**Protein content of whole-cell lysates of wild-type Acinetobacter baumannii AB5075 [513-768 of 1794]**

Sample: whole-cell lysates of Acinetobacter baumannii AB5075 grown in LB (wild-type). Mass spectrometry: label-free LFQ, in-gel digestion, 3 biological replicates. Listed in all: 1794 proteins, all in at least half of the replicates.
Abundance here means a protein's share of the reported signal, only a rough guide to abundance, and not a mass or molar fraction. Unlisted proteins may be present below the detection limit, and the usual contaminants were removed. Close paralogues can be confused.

513. pyrH, Uridylate kinase [V5VC33] — 310 ppm
514. mrcB, Penicillin-binding protein 1B [A0A0D5YGT7] — 310 ppm
515. tviB, UDP-glucose/GDP-mannose dehydrogenase [A0A0D5YMC2] — 310 ppm
516. rubB, FAD-dependent oxidoreductase [A0A0D5YK69] — 310 ppm
517. yajC, Sec translocon accessory complex subunit YajC [V5V9Y6] — 310 ppm
518. dhaT_2, 1,3-propanediol dehydrogenase [A0A0D5YFF1] — 310 ppm
519. ttcA, tRNA-cytidine(32) 2-sulfurtransferase [V5VAQ2] — 310 ppm
520. icd, Isocitrate dehydrogenase [A0A0D5YEU5] — 300 ppm
521. mltB_2, Lytic murein transglycosylase B [V5VBL0] — 300 ppm
522. hmp, Flavohemoprotein [A0A059ZH10] — 300 ppm
523. thlA_1, Acetyl-CoA C-acetyltransferase family protein [V5V9J5] — 300 ppm
524. ABUW_1314, DUF4468 domain-containing protein [A0A0C2LH01] — 300 ppm
525. der, GTPase Der [V5VGI5] — 300 ppm
526. trpA, Tryptophan synthase alpha chain [A0A059ZGV9] — 300 ppm
527. ABUW_2998, DNA methylase N-4/N-6 [A0A0D5YKG5] — 300 ppm
528. gyrA, DNA gyrase subunit A [A0A0D5YFF2] — 300 ppm
529. gshB, Glutathione synthetase [V5V8R8] — 300 ppm
530. orn, Oligoribonuclease [V5VGJ9] — 300 ppm
531. glmU, Bifunctional protein GlmU [A0A0D5YCC7] — 290 ppm
532. rph, Ribonuclease PH [V5VJE8] — 290 ppm
533. dnaN, Beta sliding clamp [V5V7W3] — 290 ppm
534. pcnB, Poly(A) polymerase I [V5VGG4] — 290 ppm
535. ABUW_3824, Family 1 glycosyl transferase [A0A0D5YNG8] — 290 ppm
536. fkpB, Peptidyl-prolyl cis-trans isomerase [A0A059ZL49] — 290 ppm
537. ppiA, Peptidyl-prolyl cis-trans isomerase [A0A0D5YMW1] — 290 ppm
538. gloA, Lactoylglutathione lyase [A0A0Q1DQ33] — 290 ppm
539. fpr_1, Ferredoxin--NADP reductase [V5VBK8] — 290 ppm
540. leuA, 2-isopropylmalate synthase [A0A0D8V3T1] — 290 ppm
541. argD, Acetylornithine aminotransferase [A0A0D5YGX3] — 290 ppm
542. bepC_2, Outer membrane efflux family protein [V5VEI6] — 290 ppm
543. zapE, Cell division protein ZapE [V5VDX5] — 290 ppm
544. aceA, Isocitrate lyase [V5VH61] — 280 ppm
545. rimP, Ribosome maturation factor RimP [V5VHB6] — 280 ppm
546. putA, Bifunctional protein PutA [A0A0D5YI75] — 280 ppm
547. lepB, Signal peptidase I [V5VCE2] — 280 ppm
548. lolB, Outer-membrane lipoprotein LolB [A0A0D5YKQ1] — 280 ppm
549. lolD, Lipoprotein-releasing system ATP-binding protein LolD [V5VC90] — 280 ppm
550. betA, Oxygen-dependent choline dehydrogenase [V5VHD8] — 270 ppm
551. gpx1_2, Glutathione peroxidase [V5VE85] — 270 ppm
552. psaB, OmpA family protein [V5V9B2] — 270 ppm
553. nagZ, Beta-hexosaminidase [A0A0D5YLK3] — 270 ppm
554. ABUW_2453, Methylcrotonoyl-CoA carboxylase [A0A0D5YIM7] — 270 ppm
555. exbB_1, Biopolymer transport protein ExbB [V5VIG0] — 270 ppm
556. polA, DNA polymerase I [A0A081H8P8] — 270 ppm
557. ybdL, Methionine aminotransferase [A0A0D5YCE4] — 270 ppm
558. blc, Outer membrane lipoprotein Blc [A0A059ZEG2] — 270 ppm
559. pepD, Aminoacyl-histidine dipeptidase [A0A0D5YGU4] — 260 ppm
560. rpmC, 50S ribosomal protein L29 [V5V9I1] — 260 ppm
561. lysA, Diaminopimelate decarboxylase [A0A0J8V1D5] — 260 ppm
562. rlmB_1, 23S rRNA (guanosine-2-O-)-methyltransferase RlmB [A0A0D5YLN7] — 260 ppm
563. cysD, Sulfate adenylyltransferase subunit 2 [V5VFB2] — 260 ppm
564. mhqN, Nitroreductase family protein [A0A0D5YFD9] — 260 ppm
565. hcaA, Enoyl-CoA hydratase/isomerase [V5VFC8] — 260 ppm
566. panC, Pantothenate synthetase [V5VGP5] — 260 ppm
567. rluD, Pseudouridine synthase [V5VFU0] — 260 ppm
568. ABUW_0916, Biofilm-associated protein [A0A0D5YFJ5] — 250 ppm
569. ilvH, Acetolactate synthase 3 regulatory subunit [V5VIA3] — 250 ppm
570. parB, Chromosome partitioning protein [V5VDM9] — 250 ppm
571. ABUW_1128, DUF7944 domain-containing protein [A0A0D5YF26] — 250 ppm
572. rnr, Ribonuclease R [A0A090B5R4] — 250 ppm
573. gltD, Glutamate synthase [V5VAS7] — 250 ppm
574. rsmA, Ribosomal RNA small subunit methyltransferase A [V5V9V8] — 250 ppm
575. rsfS, Ribosomal silencing factor RsfS [V5VGR1] — 250 ppm
576. ABUW_0128, Ion channel protein Tsx [A0A0D5YDB7] — 250 ppm
577. sthA, NAD(P)(+) transhydrogenase [V5VCW4] — 250 ppm
578. ABUW_0055, Glucose sorbosone dehydrogenase [A0A0D5YC96] — 250 ppm
579. pyrX, Dihydroorotase [A0A0D5YKM6] — 250 ppm
580. dmlR_7, HTH-type transcriptional regulator DmlR [A0A0D7QWA3] — 250 ppm
581. A7M79_19335, BolA family transcriptional regulator [V5VGL4] — 250 ppm
582. gadX, Helix-turn-helix- domain containing protein [A0A0D5YLS7] — 250 ppm
583. gmk, Guanylate kinase [A0A059ZQZ9] — 250 ppm
584. ABUW_3348, DUF3298 domain-containing protein [A0A059ZU29] — 240 ppm
585. rutC, 2-aminomuconate deaminase [V5VHN1] — 240 ppm
586. leuB, 3-isopropylmalate dehydrogenase [A0A0D7R4R1] — 240 ppm
587. nhaX, Universal stress protein [A0A0D5YEG1] — 240 ppm
588. prmB, 50S ribosomal protein L3 glutamine methyltransferase [A0A059ZQ07] — 240 ppm
589. yvdD_2, Cytokinin riboside 5-monophosphate phosphoribohydrolase [A0A0D5YD51] — 240 ppm
590. mmgC_6, Acyl-CoA dehydrogenase [A0A059ZC72] — 240 ppm
591. atpB, ATP synthase subunit a [V5VI03] — 240 ppm
592. rssA_1, NTE family protein RssA [A0A0D5YFC4] — 240 ppm
593. baeR, DNA-binding response regulator [A0A090B602] — 240 ppm
594. ispH, 4-hydroxy-3-methylbut-2-enyl diphosphate reductase [V5VAU6] — 240 ppm
595. hslO, 33 kDa chaperonin [A0A081HA73] — 240 ppm
596. iutA_3, Ferric aerobactin receptor [A0A0D5YFB1] — 230 ppm
597. pgi, Glucose-6-phosphate isomerase [A0A0D5YMM9] — 230 ppm
598. metH, Methionine synthase [A0A0D5YJX8] — 230 ppm
599. thlA_2, Acetyl-CoA C-acetyltransferase family protein [A0A0P0IDB6] — 230 ppm
600. rsmG, Ribosomal RNA small subunit methyltransferase G [V5VDR6] — 230 ppm
601. ydjA, Nitroreductase [V5VB45] — 230 ppm
602. trxB, Thioredoxin reductase [A0A059ZGC6] — 230 ppm
603. smc_2, Chromosome partition protein Smc [R4LBY7] — 220 ppm
604. slt_3, Lytic transglycosylase, catalytic [A0A0D5YD61] — 220 ppm
605. galE, UDP-glucose 4-epimerase [A0A081HB33] — 220 ppm
606. yibN_2, Molybdopterin biosynthesis protein MoeB [V5VGU3] — 220 ppm
607. dadA2, D-amino acid dehydrogenase [A0A0D5YMK3] — 220 ppm
608. ABUW_2665, Uncharacterized protein [A0A0D8GPY2] — 220 ppm
609. A7M79_15630, Aldehyde-activating protein [V5V8X7] — 220 ppm
610. murA, UDP-N-acetylglucosamine 1-carboxyvinyltransferase [A0A0R0VXX6] — 220 ppm
611. hemE, Uroporphyrinogen decarboxylase [V5VBG6] — 220 ppm
612. hyi, Hydroxypyruvate isomerase [A0A0D5YKY4] — 220 ppm
613. blh_1, Beta-lactamase hydrolase-like protein [V5V9B6] — 220 ppm
614. mlaA, Putative phospholipid-binding lipoprotein MlaA [A0A0D5YKT7] — 220 ppm
615. dapE, Succinyl-diaminopimelate desuccinylase [A0A0D5YDV4] — 220 ppm
616. lpxA, Acyl-[acyl-carrier-protein]--UDP-N-acetylglucosamine O-acyltransferase [V5VC42] — 220 ppm
617. ABUW_0851, DUF3298 domain-containing protein [V5VAB3] — 220 ppm
618. minC, Probable septum site-determining protein MinC [A0A0D5YLS0] — 220 ppm
619. yffB, Arsenate reductase [V5V8R3] — 220 ppm
620. fhuA_2, Ferrichrome-iron receptor [A0A0D5YKZ4] — 210 ppm
621. prfA, Peptide chain release factor 1 [A0A090B989] — 210 ppm
622. A7M79_01880, Metal binding protein [V5VAK1] — 210 ppm
623. A7M79_16320, Lipoprotein [V5V8N4] — 210 ppm
624. pyrE, Orotate phosphoribosyltransferase [A0A0D5YCC6] — 210 ppm
625. dnaA, Chromosomal replication initiator protein DnaA [A0A059ZTB3] — 210 ppm
626. ybeD, DUF493 domain-containing protein [V5VAC4] — 210 ppm
627. A7M79_03370, DNA nickase [V5V9B8] — 210 ppm
628. metF, Methylenetetrahydrofolate reductase [A0A081GVG4] — 210 ppm
629. dcd, dCTP deaminase [V5VGA5] — 210 ppm
630. astD, N-succinylglutamate 5-semialdehyde dehydrogenase [A0A0D5YDV3] — 210 ppm
631. nuoE, NADH dehydrogenase I chain E [V5VHU8] — 200 ppm
632. A7M90_02270, Glycolate/propanediol utilization protein [V5VE15] — 200 ppm
633. ABUW_1503, Membrane integrity-associated transporter subunit PqiC [A0A0D5YG28] — 200 ppm
634. ABUW_0553, DNA polymerase III subunit epsilon [A0A0D5YEA9] — 200 ppm
635. A7M90_17020, Sel1 repeat family protein [A0A090B0M2] — 200 ppm
636. galE_2, UDP-glucose 4-epimerase [A0A0D5YGP1] — 200 ppm
637. A7M79_18925, Uncharacterized protein [V5VDH6] — 200 ppm
638. proC, Pyrroline-5-carboxylate reductase [V5VGV7] — 200 ppm
639. A7M90_15740, Uncharacterized protein [U5QBE4] — 200 ppm
640. exoA, Catabolite repression control protein [V5V8A4] — 200 ppm
641. ABUW_2660, Right-handed parallel beta-helix repeat-containing protein [A0A0D8GPY7] — 200 ppm
642. 25_340, HlyD family secretion protein [Q2FD85] — 200 ppm
643. hutH, Histidine ammonia-lyase [V5V8Q5] — 200 ppm
644. bcp, Bacterioferritin comigratory protein [V5VB06] — 200 ppm
645. dapL, Aminotransferase [A0A0D5YJI4] — 200 ppm
646. prpB, 2-methylisocitrate lyase [A0A0D8GWU9] — 200 ppm
647. mrcA, Penicillin-binding protein 1A [A0A0D5YCW4] — 200 ppm
648. panB, 3-methyl-2-oxobutanoate hydroxymethyltransferase [V5VGY1] — 190 ppm
649. blc_2, Outer membrane lipoprotein Blc [A0A0D5YG31] — 190 ppm
650. pyrD, Dihydroorotate dehydrogenase (quinone) [A0A059ZKK0] — 190 ppm
651. ansB, AspQ [A0A077GKV3] — 190 ppm
652. prfC, Peptide chain release factor 3 [V5VH10] — 190 ppm
653. A7M90_12235, AAA ATPase family protein [A0A059ZJJ5] — 190 ppm
654. A7M79_05500, UPF0301 protein A7M79_05500 [A0A059ZM24] — 190 ppm
655. ppc, Phosphoenolpyruvate carboxylase [A0A0D5YDL1] — 190 ppm
656. relA, Bifunctional (P)ppGpp synthetase/guanosine-3,5-bis(Diphosphate) 3-pyrophosphohydrolase [V5VI79] — 190 ppm
657. cysM, Cysteine synthase [V5VGQ6] — 190 ppm
658. hit, HIT family hydrolase [V5VDL6] — 190 ppm
659. ABUW_1979, Transcriptional regulator, TetR family [A0A0D5YID6] — 190 ppm
660. wecB, UDP-N-acetylglucosamine 2-epimerase [A0A0D5YFQ0] — 190 ppm
661. hscA, Chaperone protein HscA homolog [A0A0D5YJ26] — 190 ppm
662. rlmE, Ribosomal RNA large subunit methyltransferase E [V5VC01] — 190 ppm
663. A7M79_12420, RDD family protein [A0A059ZS83] — 190 ppm
664. hepA, RNA polymerase-associated protein RapA [A0A0D5YG12] — 190 ppm
665. add2, Adenosine deaminase [A0A0D5YLZ6] — 190 ppm
666. cysK, Cysteine synthase [A0A0D5YN58] — 190 ppm
667. ABUW_0490, Uncharacterized protein [A0A0D5YD80] — 190 ppm
668. A7M79_02840, Lipoprotein [V5VB63] — 190 ppm
669. hemH, Ferrochelatase [A0A059ZGM7] — 190 ppm
670. hchA_2, Chaperone protein [A0A059ZNJ4] — 180 ppm
671. pyrB, Aspartate carbamoyltransferase [A0A0D5YKH2] — 180 ppm
672. sdsA, All-trans-nonaprenyl-diphosphate synthase [V5VAA8] — 180 ppm
673. A7M90_15530, Uncharacterized protein [U5QBJ8] — 180 ppm
674. ABUW_0514, Lipoprotein [A0A0D5YEX4] — 180 ppm
675. ilvI, Acetolactate synthase [A0A059ZP15] — 180 ppm
676. gpsA, Glycerol-3-phosphate dehydrogenase [V5VBP3] — 180 ppm
677. ABUW_3434, Uncharacterized protein [V5VH88] — 180 ppm
678. coq7, 3-demethoxyubiquinol 3-hydroxylase [V5VBI7] — 180 ppm
679. hisD, Histidinol dehydrogenase [A0A0D5YLX5] — 180 ppm
680. ABUW_2294, OsmC family peroxiredoxin [V5XY81] — 180 ppm
681. A7M79_03225, Signal peptide-containing protein [V5V9D7] — 180 ppm
682. ABUW_5008, Putative TonB-dependent receptor [I7EDR9] — 180 ppm
683. adhC2_1, Alcohol dehydrogenase [V5V7Z6] — 180 ppm
684. acnD, 2-methylisocitrate dehydratase, Fe/S-dependent [A0A0D5YNR5] — 180 ppm
685. hisG, ATP phosphoribosyltransferase [V5VGC6] — 180 ppm
686. murF, UDP-N-acetylmuramoyl-tripeptide--D-alanyl-D-alanine ligase [A0A0D5YEC3] — 180 ppm
687. psd, Phosphatidylserine decarboxylase proenzyme [A0A086HWV2] — 180 ppm
688. dgt, Deoxyguanosinetriphosphate triphosphohydrolase [A0A0D5YER1] — 180 ppm
689. dapB, 4-hydroxy-tetrahydrodipicolinate reductase [A0A0D5YCZ0] — 180 ppm
690. cmk, Cytidylate kinase [A0A0D5YJJ4] — 180 ppm
691. fruB, Multiphosphoryl transfer protein [A0A0D5YGU1] — 180 ppm
692. ubiB_4, ABC-1 domain protein [A0A0D5YG97] — 180 ppm
693. A7M79_06665, Bacteriohemerythrin [A0A0Q2HWF1] — 170 ppm
694. hcp, Hcp family protein [R9RIP4] — 170 ppm
695. algW, Peptidase S1 and S6 [A0A0D5YGS6] — 170 ppm
696. nadC, Carboxylating nicotinate-nucleotide diphosphorylase [A0A0D5YNM6] — 170 ppm
697. yibH_1, Efflux pump membrane family protein [Q2FD55] — 170 ppm
698. adeC, Multidrug efflux RND transporter outer membrane channel subunit AdeC [A0A0D5YIU4] — 170 ppm
699. lpxO, Aspartyl beta-hydroxylase [A0A059ZCV8] — 170 ppm
700. soj_2, Chromosome partitioning protein [V5VDI2] — 170 ppm
701. calB, Aldehyde dehydrogenase [A0A0D5YLC1] — 170 ppm
702. yfcF, Glutathione S-transferase YfcF [A0A0D5YIR6] — 170 ppm
703. folE, GTP cyclohydrolase 1 [A0A0D5YGQ9] — 170 ppm
704. ABUW_2317, Uncharacterized protein [A0A0D5YIA7] — 170 ppm
705. astB, N-succinylarginine dihydrolase [A0A0D5YD19] — 170 ppm
706. hisZ, ATP phosphoribosyltransferase regulatory subunit [A0A059ZNW9] — 170 ppm
707. hisH1, Imidazole glycerol phosphate synthase subunit HisH [A0A098SFA7] — 170 ppm
708. fdx, (2FE-2S) ferredoxin, electron carrer protein [V5VDM2] — 170 ppm
709. kdsC, 3-deoxy-D-manno-octulosonate 8-phosphate phosphatase KdsC [V5VEL5] — 160 ppm
710. ycgM, 2-keto-4-pentenoate hydratase [A0A0D5YDA5] — 160 ppm
711. yihG, Acyltransferase [A0A0D5YLC9] — 160 ppm
712. lldR, DNA-binding transcriptional repressor LldR [V5RAP8] — 160 ppm
713. ABUW_0625, SPOR domain-containing protein [V5VBI6] — 160 ppm
714. ptp, Protein-tyrosine-phosphatase ptp [A0A0D5YMP5] — 160 ppm
715. rpoH, RNA polymerase sigma factor RpoH [V5VB39] — 160 ppm
716. xcpT_1, General secretion pathway protein G [A0A0D5YMT1] — 160 ppm
717. tgt, Queuine tRNA-ribosyltransferase [A0A0D7TCB6] — 160 ppm
718. A7M79_11700, Cell division protein [V5VJ49] — 160 ppm
719. purH, Bifunctional purine biosynthesis protein PurH [V5VBY2] — 160 ppm
720. ribA, GTP cyclohydrolase-2 [V5V9J6] — 160 ppm
721. gdhA, Glutamate dehydrogenase [A0A0B3ZK93] — 160 ppm
722. cysH, Phosphoadenosine phosphosulfate reductase [V5VAB5] — 160 ppm
723. pilF, Type IV pilus biogenesis/stability protein PilW [A0A0D5YL78] — 160 ppm
724. ftsQ, Cell division protein FtsQ [A0A059ZIX6] — 160 ppm
725. ribE, Riboflavin synthase [V5VHU1] — 160 ppm
726. ABUW_0344, Uncharacterized protein [A0A0D5YD12] — 160 ppm
727. secG, Protein-export membrane protein SecG [V5VHJ5] — 150 ppm
728. A7M79_03350, FAD linked oxidase domain protein [V5VAW0] — 150 ppm
729. mrsA, Peptide methionine sulfoxide reductase MsrA [V5VGZ7] — 150 ppm
730. hisC, Histidinol-phosphate aminotransferase [A0A0D5YM26] — 150 ppm
731. ABUW_1803, Phospholipase A1 [A0A0D5YI37] — 150 ppm
732. hisB, Imidazoleglycerol-phosphate dehydratase [V5VAN2] — 150 ppm
733. lptF, LPS export ABC transporter permease LptF [V5VHT4] — 150 ppm
734. purK, N5-carboxyaminoimidazole ribonucleotide synthase [A0A0D5YMJ1] — 150 ppm
735. A7M79_04260, Lipoprotein [A0A059ZS95] — 150 ppm
736. hisF, Imidazole glycerol phosphate synthase subunit HisF [V5VAM3] — 150 ppm
737. higA, Antitoxin HigA [U5QEU7] — 150 ppm
738. prlC_1, Oligopeptidase A [A0A0D5YI49] — 150 ppm
739. A7M79_12995, Copper chaperone [V5VEP4] — 150 ppm
740. ybgF_2, Signal peptide protein [A0A059ZHT5] — 150 ppm
741. ubiB_2, AarF/ABC1/UbiB kinase family protein [A0A0D5YMR7] — 150 ppm
742. czcA_2, Cobalt-zinc-cadmium resistance protein CzcA [Q2FD62] — 150 ppm
743. add1, Adenine deaminase [A0A0D5YKX3] — 150 ppm
744. macA, Efflux transporter, RND family, MFP subunit [Q2FD52] — 150 ppm
745. ABUW_0297, Uncharacterized protein [A0A0D5YDV2] — 150 ppm
746. feaB_2, Aldehyde dehydrogenase [A0A0D5YG22] — 150 ppm
747. ygfZ, Folate-binding protein YgfZ [A0A0D5YFB7] — 150 ppm
748. pstS, Phosphate ABC transporter, substrate-binding protein [A0A0D8GKI2] — 150 ppm
749. ABUW_1104, Ferredoxin reductase [A0A0D5YGH6] — 150 ppm
750. accA1_2, Acetyl-/propionyl-coenzyme A carboxylase alpha chain [A0A0D5YIW2] — 150 ppm
751. A7M79_15775, Uncharacterized protein [V5V8F1] — 150 ppm
752. ABUW_2058, Uncharacterized protein [A0A0D5YHN9] — 150 ppm
753. fhuA_4, Ferrichrome-iron receptor [A0A0D5YDD1] — 150 ppm
754. rimM, Ribosome maturation factor RimM [V5V9F2] — 150 ppm
755. ubiB, 2-octaprenylphenol hydroxylase [A0A0D5YMU9] — 150 ppm
756. htpX, Protease HtpX [V5VA46] — 150 ppm
757. yodB, HTH-type transcriptional regulator YodB [A0A059ZHD7] — 150 ppm
758. ABUW_0118, Lipoprotein [A0A0D5YDA8] — 150 ppm
759. thiG, Thiazole synthase [V5VBR0] — 150 ppm
760. pdxH, Pyridoxine/pyridoxamine 5-phosphate oxidase [A0A098SE84] — 150 ppm
761. trmB_2, tRNA (guanine-N(7)-)-methyltransferase [V5VGG6] — 140 ppm
762. ABUW_0364, DUF262 domain-containing protein [A0A0D5YD27] — 140 ppm
763. ABUW_3876, MBL fold metallo-hydrolase [A0A0D5YNY8] — 140 ppm
764. ABUW_2434, Uncharacterized protein [A0A0D5YK33] — 140 ppm
765. bfrD_2, Ferrichrome-iron receptor [A0A0D5YGW5] — 140 ppm
766. ABUW_0104, Alpha/beta fold hydrolase [A0A0D5YD54] — 140 ppm
767. rpmF, 50S ribosomal protein L32 [V5VFW1] — 140 ppm
768. rsmI, Ribosomal RNA small subunit methyltransferase I [A0A0D5YK12] — 140 ppm